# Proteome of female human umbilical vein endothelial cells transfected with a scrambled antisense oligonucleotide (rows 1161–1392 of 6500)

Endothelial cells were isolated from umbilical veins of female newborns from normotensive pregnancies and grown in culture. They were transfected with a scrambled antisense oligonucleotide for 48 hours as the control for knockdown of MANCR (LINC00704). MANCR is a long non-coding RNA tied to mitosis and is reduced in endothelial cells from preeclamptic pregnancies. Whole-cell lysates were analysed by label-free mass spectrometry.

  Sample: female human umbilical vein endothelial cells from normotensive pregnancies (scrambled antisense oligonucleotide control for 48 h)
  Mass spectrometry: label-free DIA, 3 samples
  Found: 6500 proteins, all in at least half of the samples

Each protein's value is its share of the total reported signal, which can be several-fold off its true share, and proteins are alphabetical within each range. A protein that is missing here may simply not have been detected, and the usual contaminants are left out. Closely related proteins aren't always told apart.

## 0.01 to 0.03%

| Gene name | Accession | Protein name |
| --- | --- | --- |
| ACAT2 | Q9BWD1 | Acetyl-CoA acetyltransferase, cytosolic |
| ACO1 | P21399 | Cytoplasmic aconitate hydratase |
| ACSL3 | O95573 | Fatty acid CoA ligase Acsl3 |
| ADAR | P55265 | Double-stranded RNA-specific adenosine deaminase |
| AGPS | O00116 | Alkyldihydroxyacetonephosphate synthase, peroxisomal |
| AIFM1 | O95831 | Apoptosis-inducing factor 1, mitochondrial |
| AKR7A2 | O43488 | Aflatoxin B1 aldehyde reductase member 2 |
| ALDH7A1 | P49419 | Alpha-aminoadipic semialdehyde dehydrogenase |
| ALYREF | Q86V81 | THO complex subunit 4 |
| AP2A2 | O94973 | AP-2 complex subunit alpha-2 |
| AP3B1 | O00203 | AP-3 complex subunit beta-1 |
| AP3M1 | Q9Y2T2 | AP-3 complex subunit mu-1 |
| APEH | P13798 | Acylamino-acid-releasing enzyme |
| API5 | Q9BZZ5 | Apoptosis inhibitor 5 |
| ARL1 | P40616 | ADP-ribosylation factor-like protein 1 |
| ARL2 | P36404 | ADP-ribosylation factor-like protein 2 |
| ARL6IP5 | O75915 | PRA1 family protein 3 |
| ARL8B | Q9NVJ2 | ADP-ribosylation factor-like protein 8B |
| ASNS | P08243 | Asparagine synthetase [glutamine-hydrolyzing] |
| ATAD3A | Q9NVI7 | ATPase family AAA domain-containing protein 3A |
| ATG7 | O95352 | Ubiquitin-like modifier-activating enzyme ATG7 |
| ATOX1 | O00244 | Copper transport protein ATOX1 |
| ATP1B1 | P05026 | Sodium/potassium-transporting ATPase subunit beta-1 |
| ATP6V0D1 | P61421 | V-type proton ATPase subunit d 1 |
| BCAT1 | P54687 | Branched-chain-amino-acid aminotransferase, cytosolic |
| BCAT2 | O15382 | Branched-chain-amino-acid aminotransferase, mitochondrial |
| BCKDHB | P21953 | 2-oxoisovalerate dehydrogenase subunit beta, mitochondrial |
| BCLAF1 | Q9NYF8 | Bcl-2-associated transcription factor 1 |
| BLVRA | P53004 | Biliverdin reductase A |
| BZW1 | Q7L1Q6 | eIF5-mimic protein 2 |
| CARS1 | P49589 | Cysteine--tRNA ligase, cytoplasmic |
| CASP3 | P42574 | Caspase-3 |
| CCAR1 | Q8IX12 | Cell division cycle and apoptosis regulator protein 1 |
| CCDC47 | Q96A33 | PAT complex subunit CCDC47 |
| CCN2 | P29279 | CCN family member 2 |
| CD2AP | Q9Y5K6 | CD2-associated protein |
| CD2BP2 | O95400 | CD2 antigen cytoplasmic tail-binding protein 2 |
| CD93 | Q9NPY3 | Complement component C1q receptor |
| CDC20 | Q12834 | Cell division cycle protein 20 homolog |
| CDC40 | O60508 | Pre-mRNA-processing factor 17 |
| CDC42BPB | Q9Y5S2 | Serine/threonine-protein kinase MRCK beta |
| CDC73 | Q6P1J9 | Parafibromin |
| CDV3 | Q9UKY7 | Protein CDV3 homolog |
| CHMP2A | O43633 | Charged multivesicular body protein 2a |
| CIRBP | Q14011 | Cold-inducible RNA-binding protein |
| CLUH | O75153 | Clustered mitochondria protein homolog |
| CNP | P09543 | 2',3'-cyclic-nucleotide 3'-phosphodiesterase |
| COPS4 | Q9BT78 | COP9 signalosome complex subunit 4 |
| COPS8 | Q99627 | COP9 signalosome complex subunit 8 |
| COX5B | P10606 | Cytochrome c oxidase subunit 5B, mitochondrial |
| CPD | O75976 | Carboxypeptidase D |
| CTDP1 | Q9Y5B0 | RNA polymerase II subunit A C-terminal domain phosphatase |
| CTPS2 | Q9NRF8 | CTP synthase 2 |
| CTSA | P10619 | Lysosomal protective protein |
| CUL2 | Q13617 | Cullin-2 |
| DBNL | Q9UJU6 | Drebrin-like protein |
| DCTN1 | Q14203 | Dynactin subunit 1 |
| DNAJA2 | O60884 | DnaJ homolog subfamily A member 2 |
| DNAJB4 | Q9UDY4 | DnaJ homolog subfamily B member 4 |
| DNAJC10 | Q8IXB1 | DnaJ homolog subfamily C member 10 |
| DOCK6 | Q96HP0 | Dedicator of cytokinesis protein 6 |
| DOHH | Q9BU89 | Deoxyhypusine hydroxylase |
| DPP3 | Q9NY33 | Dipeptidyl peptidase 3 |
| DYNC1I2 | Q13409 | Cytoplasmic dynein 1 intermediate chain 2 |
| ECH1 | Q13011 | Delta(3,5)-Delta(2,4)-dienoyl-CoA isomerase, mitochondrial |
| ECPAS | Q5VYK3 | Proteasome adapter and scaffold protein ECM29 |
| EDC4 | Q6P2E9 | Enhancer of mRNA-decapping protein 4 |
| EIF2B4 | Q9UI10 | Translation initiation factor eIF2B subunit delta |
| ELAC2 | Q9BQ52 | Zinc phosphodiesterase ELAC protein 2 |
| ELOC | Q15369 | Elongin-C |
| EMG1 | Q92979 | Ribosomal RNA small subunit methyltransferase NEP1 |
| ENOPH1 | Q9UHY7 | Enolase-phosphatase E1 |
| ERAP2 | Q6P179 | Endoplasmic reticulum aminopeptidase 2 |
| ERGIC1 | Q969X5 | Endoplasmic reticulum-Golgi intermediate compartment protein 1 |
| ERLIN1 | O75477 | Erlin-1 |
| ETFB | P38117 | Electron transfer flavoprotein subunit beta |
| EWSR1 | Q01844 | RNA-binding protein EWS |
| FAM98A | Q8NCA5 | Protein FAM98A |
| FBLIM1 | Q8WUP2 | Filamin-binding LIM protein 1 |
| FDPS | P14324 | Farnesyl pyrophosphate synthase |
| FDXR | P22570 | NADPH:adrenodoxin oxidoreductase, mitochondrial |
| FIS1 | Q9Y3D6 | Mitochondrial fission 1 protein |
| FUS | P35637 | RNA-binding protein FUS |
| GAMT | Q14353 | Guanidinoacetate N-methyltransferase |
| GDI1 | P31150 | Rab GDP dissociation inhibitor alpha |
| GGH | Q92820 | Gamma-glutamyl hydrolase |
| GHDC | Q8N2G8 | GH3 domain-containing protein |
| GMFB | P60983 | Glia maturation factor beta |
| GNB4 | Q9HAV0 | Guanine nucleotide-binding protein subunit beta-4 |
| GORASP2 | Q9H8Y8 | Golgi reassembly-stacking protein 2 |
| GRN | P28799 | Progranulin |
| GRPEL1 | Q9HAV7 | GrpE protein homolog 1, mitochondrial |
| GSR | P00390 | Glutathione reductase, mitochondrial |
| GSS | P48637 | Glutathione synthetase |
| GTPBP1 | O00178 | GTP-binding protein 1 |
| GTPBP4 | Q9BZE4 | GTP-binding protein 4 |
| H1-0 | P07305 | Histone H1.0 |
| H1-2 | P16403 | Histone H1.2 |
| H1-4 | P10412 | Histone H1.4 |
| HADH | Q16836 | Hydroxyacyl-coenzyme A dehydrogenase, mitochondrial |
| HCLS1 | P14317 | Hematopoietic lineage cell-specific protein |
| HEATR1 | Q9H583 | HEAT repeat-containing protein 1 |
| HLA-C | P10321 | HLA class I histocompatibility antigen, C alpha chain |
| HMGCL | P35914 | Hydroxymethylglutaryl-CoA lyase, mitochondrial |
| HNRNPH2 | P55795 | Heterogeneous nuclear ribonucleoprotein H2 |
| HNRNPUL1 | Q9BUJ2 | Heterogeneous nuclear ribonucleoprotein U-like protein 1 |
| HTATIP2 | Q9BUP3 | Protein HTATIP2 |
| IFITM2 | Q01629 | Interferon-induced transmembrane protein 2 |
| IPO4 | Q8TEX9 | Importin-4 |
| ITGA3 | P26006 | Integrin alpha-3 |
| KLC1 | Q07866 | Kinesin light chain 1 |
| KLHL42 | Q9P2K6 | Kelch-like protein 42 |
| KRAS | P01116 | GTPase KRas |
| KTN1 | Q86UP2 | Kinectin |
| LAMC1 | P11047 | Laminin subunit gamma-1 |
| LCLAT1 | Q6UWP7 | Lysocardiolipin acyltransferase 1 |
| LGALS9 | O00182 | Galectin-9 |
| LSM12 | Q3MHD2 | Protein LSM12 |
| LSM2 | Q9Y333 | U6 snRNA-associated Sm-like protein LSm2 |
| LSM8 | O95777 | U6 snRNA-associated Sm-like protein LSm8 |
| LTBP2 | Q14767 | Latent-transforming growth factor beta-binding protein 2 |
| LXN | Q9BS40 | Latexin |
| MAGOH | P61326 | Protein mago nashi homolog |
| MAPRE2 | Q15555 | Microtubule-associated protein RP/EB family member 2 |
| MCFD2 | Q8NI22 | Multiple coagulation factor deficiency protein 2 |
| MCM3 | P25205 | DNA replication licensing factor MCM3 |
| MCM5 | P33992 | DNA replication licensing factor MCM5 |
| MCTS1 | Q9ULC4 | Malignant T-cell-amplified sequence 1 |
| ME1 | P48163 | NADP-dependent malic enzyme |
| METAP2 | P50579 | Methionine aminopeptidase 2 |
| MMRN2 | Q9H8L6 | Multimerin-2 |
| MOGS | Q13724 | Mannosyl-oligosaccharide glucosidase |
| MT-CO2 | P00403 | Cytochrome c oxidase subunit 2 |
| NAA10 | P41227 | N-alpha-acetyltransferase 10 |
| NAE1 | Q13564 | NEDD8-activating enzyme E1 regulatory subunit |
| NAPG | Q99747 | Gamma-soluble NSF attachment protein |
| NDUFA10 | O95299 | NADH dehydrogenase [ubiquinone] 1 alpha subcomplex subunit 10, mitochondrial |
| NECAP1 | Q8NC96 | Adaptin ear-binding coat-associated protein 1 |
| NIP7 | Q9Y221 | 60S ribosome subunit biogenesis protein NIP7 homolog |
| NOP58 | Q9Y2X3 | Nucleolar protein 58 |
| NRP1 | O14786 | Neuropilin-1 |
| NUDCD1 | Q96RS6 | NudC domain-containing protein 1 |
| OAS2 | P29728 | 2'-5'-oligoadenylate synthase 2 |
| P3H1 | Q32P28 | Prolyl 3-hydroxylase 1 |
| P3H3 | Q8IVL6 | Prolyl 3-hydroxylase 3 |
| PAFAH1B1 | P43034 | Platelet-activating factor acetylhydrolase IB subunit beta |
| PAFAH1B3 | Q15102 | Platelet-activating factor acetylhydrolase IB subunit alpha1 |
| PAK2 | Q13177 | Serine/threonine-protein kinase PAK 2 |
| PCDH1 | Q08174 | Protocadherin-1 |
| PCK2 | Q16822 | Phosphoenolpyruvate carboxykinase [GTP], mitochondrial |
| PDCD2L | Q9BRP1 | Programmed cell death protein 2-like |
| PFKM | P08237 | ATP-dependent 6-phosphofructokinase, muscle type |
| PIN4 | Q9Y237 | Peptidyl-prolyl cis-trans isomerase NIMA-interacting 4 |
| PIR | O00625 | Pirin |
| PLPBP | O94903 | Pyridoxal phosphate homeostasis protein |
| PLSCR1 | O15162 | Phospholipid scramblase 1 |
| PPM1G | O15355 | Protein phosphatase 1G |
| PRKACA | P17612 | cAMP-dependent protein kinase catalytic subunit alpha |
| PRKAR2A | P13861 | cAMP-dependent protein kinase type II-alpha regulatory subunit |
| PRMT5 | O14744 | Protein arginine N-methyltransferase 5 |
| PSIP1 | O75475 | PC4 and SFRS1-interacting protein |
| PSMB6 | P28072 | Proteasome subunit beta type-6 |
| PTMS | P20962 | Parathymosin |
| PTPA | Q15257 | Serine/threonine-protein phosphatase 2A activator |
| PTRH1 | Q86Y79 | Peptidyl-tRNA hydrolase |
| PXDN | Q92626 | Peroxidasin homolog |
| RAB6A | P20340 | Ras-related protein Rab-6A |
| RANGAP1 | P46060 | Ran GTPase-activating protein 1 |
| RBM15B | Q8NDT2 | Putative RNA-binding protein 15B |
| RBM28 | Q9NW13 | RNA-binding protein 28 |
| RBM39 | Q14498 | RNA-binding protein 39 |
| RCC1 | P18754 | Regulator of chromosome condensation |
| RCC2 | Q9P258 | Protein RCC2 |
| RDX | P35241 | Radixin |
| RPL37 | P61927 | Large ribosomal subunit protein eL37 |
| RPL7L1 | Q6DKI1 | Ribosomal protein uL30-like |
| RRM2B | Q7LG56 | Ribonucleoside-diphosphate reductase subunit M2 B |
| RRS1 | Q15050 | Ribosome biogenesis regulatory protein homolog |
| SAR1A | Q9NR31 | Small COPII coat GTPase SAR1A |
| SARNP | P82979 | SAP domain-containing ribonucleoprotein |
| SCOC | Q9UIL1 | Short coiled-coil protein |
| SEC14L1 | Q92503 | SEC14-like protein 1 |
| SEC16A | O15027 | Protein transport protein Sec16A |
| SEMA6B | Q9H3T3 | Semaphorin-6B |
| SEPHS1 | P49903 | Selenide, water dikinase 1 |
| SH3GLB1 | Q9Y371 | Endophilin-B1 |
| SKIC2 | Q15477 | Superkiller complex protein 2 |
| SKIC8 | Q9GZS3 | Superkiller complex protein 8 |
| SLC25A11 | Q02978 | Mitochondrial 2-oxoglutarate/malate carrier protein |
| SMARCAD1 | Q9H4L7 | SWI/SNF-related matrix-associated actin-dependent regulator of chromatin subfamily A containing DEAD/H box 1 |
| SMU1 | Q2TAY7 | WD40 repeat-containing protein SMU1 |
| SNAP23 | O00161 | Synaptosomal-associated protein 23 |
| SNCA | P37840 | Alpha-synuclein |
| SNRPA1 | P09661 | U2 small nuclear ribonucleoprotein A' |
| SNX12 | Q9UMY4 | Sorting nexin-12 |
| SNX3 | O60493 | Sorting nexin-3 |
| SNX6 | Q9UNH7 | Sorting nexin-6 |
| SOD2 | P04179 | Superoxide dismutase [Mn], mitochondrial |
| SORD | Q00796 | Sorbitol dehydrogenase |
| SRP19 | P09132 | Signal recognition particle 19 kDa protein |
| SRP54 | P61011 | Signal recognition particle subunit SRP54 |
| SWAP70 | Q9UH65 | Switch-associated protein 70 |
| TBC1D5 | Q92609 | TBC1 domain family member 5 |
| TES | Q9UGI8 | Testin |
| TGFBRAP1 | Q8WUH2 | Transforming growth factor-beta receptor-associated protein 1 |
| TIMM44 | O43615 | Mitochondrial import inner membrane translocase subunit TIM44 |
| TIPRL | O75663 | TIP41-like protein |
| TJP1 | Q07157 | Tight junction protein 1 |
| TM9SF4 | Q92544 | Transmembrane 9 superfamily member 4 |
| TMCO1 | Q9UM00 | Calcium load-activated calcium channel |
| TMED5 | Q9Y3A6 | Transmembrane emp24 domain-containing protein 5 |
| TMED7 | Q9Y3B3 | Transmembrane emp24 domain-containing protein 7 |
| TMOD3 | Q9NYL9 | Tropomodulin-3 |
| TMX3 | Q96JJ7 | Protein disulfide-isomerase TMX3 |
| TNFAIP8L3 | Q5GJ75 | Tumor necrosis factor alpha-induced protein 8-like protein 3 |
| TOP1 | P11387 | DNA topoisomerase 1 |
| TOR1AIP1 | Q5JTV8 | Torsin-1A-interacting protein 1 |
| TP53I3 | Q53FA7 | Quinone oxidoreductase PIG3 |
| TRMT6 | Q9UJA5 | tRNA (adenine(58)-N(1))-methyltransferase non-catalytic subunit TRM6 |
| TSNAX | Q99598 | Translin-associated protein X |
| TUBG1 | P23258 | Tubulin gamma-1 chain |
| UBE2C | O00762 | Ubiquitin-conjugating enzyme E2 C |
| UBQLN4 | Q9NRR5 | Ubiquilin-4 |
| UGP2 | Q16851 | UTP--glucose-1-phosphate uridylyltransferase |
| UMPS | P11172 | Uridine 5'-monophosphate synthase |
| UROD | P06132 | Uroporphyrinogen decarboxylase |
| UTRN | P46939 | Utrophin |
| WDR48 | Q8TAF3 | WD repeat-containing protein 48 |
| WRNIP1 | Q96S55 | ATPase WRNIP1 |
| XPO7 | Q9UIA9 | Exportin-7 |
| ZFPL1 | O95159 | Zinc finger protein-like 1 |
| ZW10 | O43264 | Centromere/kinetochore protein zw10 homolog |